cdk7 Cyclin-dependent kinase 7, Xenopus laevis [P20911]

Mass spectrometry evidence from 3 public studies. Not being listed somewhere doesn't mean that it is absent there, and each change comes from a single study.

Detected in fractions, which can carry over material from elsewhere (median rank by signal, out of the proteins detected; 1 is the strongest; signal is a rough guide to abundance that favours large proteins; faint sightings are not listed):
- egg extract, chromatin — no. 270 of 1100 (2 studies, 270 to 280)

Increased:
- dexamethasone (16 h) vs not induced, in Xenopus laevis A6-MCI kidney epithelial cells (inducible Multicilin): 2.1-fold (n=3)
- dexamethasone (24 h) vs not induced, in Xenopus laevis A6-MCI kidney epithelial cells (inducible Multicilin): 3.5-fold (n=3)
- dexamethasone (48 h) vs not induced, in Xenopus laevis A6-MCI kidney epithelial cells (inducible Multicilin): 2.4-fold (n=3)
- dexamethasone (72 h) vs not induced, in Xenopus laevis A6-MCI kidney epithelial cells (inducible Multicilin): 1.6-fold (n=3)
- UV-C (2000 J/m2) treated vs untreated sperm chromatin, both in mock-depleted extract, in chromatin-bound proteins from sperm chromatin incubated in Xenopus laevis egg extract: 1.7-fold (n=4)